# Tubgcp2 (Gamma-tubulin complex component 2), Mus musculus

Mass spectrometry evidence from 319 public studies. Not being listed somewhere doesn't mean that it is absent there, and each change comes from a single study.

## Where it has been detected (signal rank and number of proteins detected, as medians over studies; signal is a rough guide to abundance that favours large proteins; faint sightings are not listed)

* kidney glomerulus | #1000 of 8800 (1 study)
* spermatocytes | #1100 of 7000 (1 study)
* B16-F10 cells | #1400 of 7400 (1 study)
* reticulocytes | #780 of 2000 (1 study)
* Th17 cells | #1400 of 6000 (1 study)
* MIN6 cells | #1300 of 5600 (2 studies, 1200 to 1400)
* embryo head | #1500 of 7400 (1 study)
* neocortex | #1300 of 5100 (1 study)
* blood myeloid cells | #1400 of 6000 (1 study)
* somites | #1600 of 7500 (1 study)
* anterior presomitic mesoderm | #1700 of 7500 (1 study)
* B cells | #1600 of 6800 (2 studies, 1100 to 2200)
* lung fibroblasts | #1700 of 7100 (1 study)
* posterior presomitic mesoderm | #1900 of 7400 (1 study)
* lung tumor | #1500 of 4400 (1 study)
* mini-oocytes | #1700 of 6000 (1 study)
* B16 cells | #1700 of 5600 (1 study)
* podocytes | #2000 of 7400 (1 study)
* NSC-34 cells | #2000 of 6300 (1 study)
* Hepa 1-6 cells | #2200 of 7800 (1 study)
* thalamus | #2400 of 8800 (1 study)
* MH22a cells | #2000 of 6300 (1 study)
* Th2 cells | #2200 of 7200 (2 studies, 2000 to 2400)
* glomeruli | #2600 of 9700 (1 study)
* spleen B cells | #2100 of 5900 (2 studies, 2000 to 2100)
* lymph node T cells | #2300 of 7000 (1 study)
* activated B cells | #2500 of 7800 (2 studies, 2000 to 2900)
* neural stem cells | #2300 of 6500 (2 studies, 2000 to 2600)
* full-grown oocytes | #1900 of 4200 (1 study)
* cortical GFP-negative cells | #1600 of 3200 (1 study)
* ML-1 cells | #2400 of 7000 (1 study)
* lung adenocarcinoma cells | #2200 of 5500 (1 study)
* NIH-3T3 cells | #2200 of 5800 (4 studies, 1800 to 2900)
* T cells | #2400 of 6800 (2 studies, 1900 to 3000)
* blood progenitor cells | #2700 of 8300 (1 study)
* cortical astrocytes | #2400 of 6500 (1 study)
* retina | #2300 of 5800 (3 studies, 2200 to 2900)
* head | #2300 of 5800 (1 study)
* inhibitory forebrain neurons | #1900 of 3800 (1 study)
* spermatogonia | #2400 of 5900 (2 studies, 1800 to 2900)
* prefrontal cortex | #2500 of 6200 (3 studies, 2500 to 3700)
* AML cells | #2400 of 5600 (1 study)
* midbrain | #2300 of 5100 (1 study)
* Ba/F3 cells | #2300 of 5300 (2 studies, 1900 to 2800)
* embryonic cerebral cortex | #2500 of 6200 (2 studies, 2400 to 2600)
* γδT17 cells | #2600 of 6100 (1 study)
* naive CD8+ T cells | #2300 of 4700 (2 studies, 2200 to 2400)
* cytotoxic T cells | #2700 of 6600 (5 studies, 1900 to 3400)
* N9 microglia | #2600 of 6300 (1 study)
* hepatoma cells | #3100 of 8600 (1 study)
* MEF cells | #2400 of 5100 (1 study)
* E0771 cells | #2600 of 6000 (1 study)
* astrocytes | #2800 of 6800 (2 studies, 1600 to 4000)
* spinal cord stem cell cultures | #2400 of 4900 (1 study)
* round spermatids | #2700 of 6100 (2 studies, 2300 to 3100)
* AML12 cells | #2600 of 5600 (2 studies, 1600 to 3600)
* gastruloids | #2500 of 5000 (1 study)
* MutuDC cells | #2800 of 6400 (1 study)
* bone marrow neutrophils | #2300 of 4200 (1 study)
* forebrain | #3100 of 7600 (1 study)
* fibroblasts | #2900 of 6400 (2 studies, 2700 to 3000)
* spinal cord neural stem cells | #2700 of 5400 (1 study)
* naive CD4+ T cells | #2400 of 4200 (2 studies, 2100 to 2600)
* pericytes | #2600 of 5000 (1 study)
* hippocampus | #2700 of 5300 (19 studies, middle half 2300 to 3200)
* LLC cells | #2700 of 5500 (1 study)
* CGR8 cells | #2900 of 6000 (1 study)
* C2C12 cells | #2900 of 6100 (2 studies, 2800 to 3000)
* nucleus accumbens | #2700 of 5400 (1 study)
* ovary | #3100 of 6900 (2 studies, 3000 to 3200)
* CD8+ T cells | #3100 of 6800 (9 studies, middle half 2500 to 3600)
* retinal progenitor cells | #2600 of 4700 (1 study)
* cortex | #3100 of 6700 (1 study)
* cortical cultures (Mus musculus with Human alphaherpesvirus 1) | #2400 of 4100 (1 study)
* CD4+ T cells | #3200 of 7100 (7 studies, 2200 to 4200)
* striatum | #3100 of 6500 (5 studies, 1800 to 4000)
* primary myoblasts | #2900 of 6000 (1 study)
* activated splenocytes | #2700 of 5000 (1 study)
* BMA3.1A7 cells | #2800 of 5500 (1 study)
* bone marrow-derived macrophages | #3100 of 6400 (4 studies, 2300 to 4000)
* embryonic fibroblasts | #3100 of 6700 (15 studies, middle half 2400 to 3800)
* cortical neurons (Mus musculus with West Nile virus) | #2700 of 4800 (1 study)
* hippocampal neurons | #3300 of 7300 (2 studies, 2900 to 3700)
* embryo | #2900 of 5700 (1 study)
* brain | #3000 of 6000 (25 studies, middle half 2500 to 3800)
* thymus | #3500 of 7900 (2 studies, 3200 to 3800)
* NCU10K cells | #2300 of 3600 (1 study)
* cancer-associated fibroblasts | #2900 of 5500 (1 study)
* embryonic stem cells | #2900 of 5500 (16 studies, middle half 2400 to 3100)
* oocytes | #2400 of 3600 (3 studies, 900 to 2800)
* Neuro-2a cells | #3400 of 7200 (2 studies, 3000 to 3700)
* spleen T cells | #2300 of 3300 (1 study)
* bone marrow pro/pre-B cells | #2600 of 4200 (1 study)
* quadriceps muscle | #2700 of 4700 (2 studies, 2700 to 2800)
* cortical cultures | #2600 of 4200 (1 study)
* activated CD4+ T cells | #2800 of 4800 (1 study)
* cerebellum | #3300 of 6700 (4 studies, 2900 to 3800)
* mast cells | #3300 of 6600 (1 study)
* LM3 cells | #3100 of 5800 (1 study)
* RAW264.7 cells | #3100 of 5700 (2 studies, 2800 to 3500)
* colon epithelial cells | #3600 of 7700 (1 study)
* lung | #3600 of 7400 (8 studies, middle half 3100 to 4100)
* mIMCD-3 cells | #2900 of 5100 (2 studies, 2700 to 3100)
* GT1-7 cells | #2500 of 3700 (1 study)
* immortalized bone marrow-derived macrophages | #3100 of 5700 (2 studies, 3000 to 3300)
* T-cell blasts | #2700 of 4100 (1 study)
* epididymal white adipose tissue | #3400 of 6700 (2 studies, 2100 to 4700)
* bone marrow | #3600 of 7600 (2 studies, 3200 to 4100)
* iKras PDAC cells | #3000 of 5100 (1 study)
* neural retina | #3400 of 6200 (2 studies, 3200 to 3500)
* natural killer cells | #2900 of 4600 (1 study)
* heart left ventricle | #3100 of 5100 (2 studies, 2800 to 3400)
* muscle stem cells | #3600 of 6900 (1 study)
* spleen | #3800 of 7500 (9 studies, middle half 3500 to 4000)
* femur | #3400 of 6200 (1 study)
* testis | #3700 of 7200 (5 studies, 1400 to 4900)
* lung neutrophils | #2800 of 4200 (1 study)
* cerebral cortex | #3600 of 6800 (5 studies, 2400 to 4100)
* Pfa1 cells | #2800 of 4100 (1 study)
* cortical neurons | #3400 of 6000 (5 studies, 2800 to 4000)
* hypothalamus | #3500 of 6300 (5 studies, 2400 to 3900)
* bEnd.3 cells | #3300 of 5300 (2 studies, 3200 to 3300)
* microglia | #3700 of 6700 (6 studies, 3300 to 4400)
* liver | #3700 of 6800 (20 studies, middle half 2800 to 4700)
* pancreatic islets | #3800 of 7200 (4 studies, 3600 to 4000)
* immortalized macrophages | #3200 of 4900 (1 study)
* hematopoietic progenitor cells | #3700 of 6600 (1 study)
* pluripotent stem cells | #3800 of 7000 (1 study)
* calvaria | #3100 of 4600 (1 study)
* preosteoclasts | #3400 of 5600 (1 study)
* pelvis | #3600 of 6100 (1 study)
* IMG microglial cells | #4100 of 7700 (2 studies, 4000 to 4100)
* preCFU-E bone marrow progenitors | #3100 of 4400 (1 study)
* C2C12 myotubes | #3400 of 5400 (2 studies, 2400 to 4500)
* forearm bone | #3700 of 6400 (1 study)
* BV-2 cells | #4000 of 7100 (2 studies, 3800 to 4100)
* colon | #4400 of 8800 (3 studies, 2300 to 5100)
* J774A.1 cells | #3600 of 5900 (1 study)
* sciatic nerve | #3900 of 6700 (4 studies, 2200 to 4500)
* marginal zone B cells | #3400 of 4900 (1 study)
* splenic marginal zone B cells | #3400 of 4900 (1 study)
* calvarial osteoblasts | #3400 of 4800 (1 study)
* primary neurons | #4700 of 9200 (1 study)
* pancreatic epithelial cells | #3600 of 5400 (1 study)
* small cell lung cancer cells | #3700 of 5700 (1 study)
* kidney | #4900 of 9400 (2 studies, 4800 to 5000)
* adipose tissue | #4100 of 6500 (1 study)
* bone marrow inflammatory monocytes | #4200 of 6700 (1 study)
* tenocytes | #4000 of 6200 (1 study)
* heart | #4000 of 6000 (3 studies, 1500 to 4400)
* cardiac outflow tract | #4100 of 6200 (1 study)
* spinal cord macrophages | #4700 of 8400 (1 study)
* gonadal white adipocytes | #4600 of 7600 (1 study)
* dorsal root ganglion | #4700 of 7900 (3 studies, 3600 to 5200)
* small intestine | #4500 of 6900 (1 study)
* thoracic aorta | #4900 of 7900 (1 study)
* subcutaneous adipose tissue | #5200 of 8700 (1 study)
* brain endothelial cells | #4700 of 7200 (1 study)
* visceral adipose tissue | #5200 of 8700 (1 study)
* intestinal epithelial cells | #4900 of 7300 (1 study)
* cultured microglia | #4900 of 7000 (1 study)
* stomach | #5200 of 8000 (2 studies, 4900 to 5600)
* intestine | #5400 of 8000 (1 study)
* hepatocytes | #5300 of 7700 (2 studies, 5200 to 5400)

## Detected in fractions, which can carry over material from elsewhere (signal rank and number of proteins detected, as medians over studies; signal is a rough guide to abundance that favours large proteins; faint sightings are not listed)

* striatum, synaptic membranes | #160 of 3000 (1 study)
* hippocampus, synaptic membranes | #220 of 2900 (1 study)
* cerebellum, synaptic membranes | #240 of 3000 (1 study)
* neocortex, 80S ribosomes | #390 of 2200 (1 study)
* prefrontal cortex, synaptic membranes | #480 of 3100 (1 study)
* B16-F10 cells, protein aggregates | #330 of 1400 (1 study)
* J774 macrophages, light membranes | #590 of 3100 (1 study)
* embryonic stem cells, mitotic chromosomes | #850 of 3100 (1 study)
* brain endothelial cells, extracellular vesicles | #1300 of 4900 (1 study)

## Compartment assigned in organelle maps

* cytoplasm | liver

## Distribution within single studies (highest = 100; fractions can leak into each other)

* BV-2 cells 100, microglia 92, cultured microglia 36
* brain 100, liver 65, kidney 55
* sciatic nerve 100, dorsal spinal cord 90, dorsal root ganglion 60, paw skin 47
* fractions of 4T1 cells: small extracellular vesicles 100, 2800 g pellet 65, large extracellular vesicles 48, blebbisomes 31, down to motile vesicles 6

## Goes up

* mTOR inhibitor (5 days) vs normal E4.5, in single pre-implantation mouse embryos: 1.5x (n=4)
* 120 h vs 0 h, in mouse embryonic stem cell-derived gastruloids: 1.6x (n=3)
* Rbm20 R636Q knock-in vs wild type, in NP-40 soluble fraction of left ventricles of 14-17 week old mice: 1.4x (n=6)
* postnatal day 15 vs day 10, in oocytes isolated from mouse ovaries: 1.6x (n=6)
* Maea conditional knockout (Vav1-Cre) vs wild type, in sorted blood reticulocytes of mice: 1.4x (n=2)

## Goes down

* LPS + IL-4 stimulation vs naive, in primary B cells from mouse lymph nodes, activated in culture: 2.1x (n=3)
* activated vs naive, in primary B cells from mouse lymph nodes: 1.9x (n=3)
* LPS and IL-4 (24 h) vs naive, in CD19+ B cells sorted from lymph nodes of adult C57BL/6 mice: 1.8x (n=3)
* anti-IgM (40 h) vs naive, in B cells purified from lymph nodes of adult C57BL/6 mice: 1.6x (n=3)
* anti-IgM + anti-CD40 (40 h) vs naive, in B cells purified from lymph nodes of adult C57BL/6 mice: 1.6x (n=3)
* ZNG1 mutant vs wild type, both with Beng50, in cultured mouse cells with mutant ZNG1 vs cultured mouse cells with wild-type ZNG1: 1.8x (n=4)
* 4 weeks vs 1 week of age, in kidney of C57BL/6J mice: 1.8x (n=10)
* postnatal day 5 vs day 2, in oocytes isolated from mouse ovaries: 2x (n=6)
* LPS vs untreated, in ROSA control knockout cells, in RAW264.7-Dox-Cas9 mouse macrophage cells with Cas9 induced by doxycycline: 1.5x (n=3)

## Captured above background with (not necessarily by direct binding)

* AP-2 alpha immunoprecipitation vs control IgG immunoprecipitation, in anti-AP-2 alpha and control IgG immunoprecipitates from cerebellum of 8-week-old wild-type mice: quantified only in AP-2 alpha IP (n=4)
* wild-type bait pull-down vs control pull-down, in affinity pull-downs from cultured mouse cells: 2.2x (n=3)
* IFT140 pull-down vs GFP control pull-down, in wild-type embryos, in immunoprecipitates from E11.5 mouse embryos: 2.4x (n=6)
* IFT140 pull-down vs GFP control pull-down, in Wdr35 knockout embryos, in immunoprecipitates from E11.5 mouse embryos: 2.3x (n=6)
* AP-2α pull-down vs control IgG, in anti-AP-2α pull-downs from embryonic mouse telencephalon (cortex) lysates vs anti-IgG pull-downs from embryonic mouse telencephalon (cortex) lysates: quantified only in AP-2α pull-down (n=5)
* anti-TBL1XR1 pull-down vs anti-FLAG control pull-down, in anti-TBL1XR1 pull-downs from mouse MIN6 insulinoma cells vs anti-FLAG control pull-downs from mouse MIN6 insulinoma cells: 41x (n=4)

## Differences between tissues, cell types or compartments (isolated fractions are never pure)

* MoVes vs small EVs, in extracellular vesicles from mouse 4T1 breast cancer cells: 12x lower (n=3)
* MoVes vs large EVs, in extracellular vesicles from mouse 4T1 breast cancer cells: 7.1x lower (n=3)
* dorsal spinal cord vs dorsal root ganglia, in Mus musculus: 1.5x higher (n=6)
* BFP-positive vs reporter-negative cells, in FACS-sorted cells from mouse embryonic stem cell-derived gastruloids: 1.7x lower (n=3)
* kidney vs brain, in Mus musculus: 1.9x lower (n=2)
* kidney vs liver, ZT7, in Mus musculus nuclear extract: 2x lower (n=3)
* liver vs brain, in Mus musculus: 1.6x lower (n=2)
* lung vs liver, ZT7, in Mus musculus nuclear extract: 1.6x lower (n=3)
* TIS vs parental cell lysate, in Mus musculus T-cell blasts: 6x higher (n=3)
* exosomes vs parental cell lysate, in Mus musculus T-cell blasts: 10x higher (n=3)
* exosomes vs parental cell lysate, in Mus musculus T-cell blasts: 4.4x higher (n=3)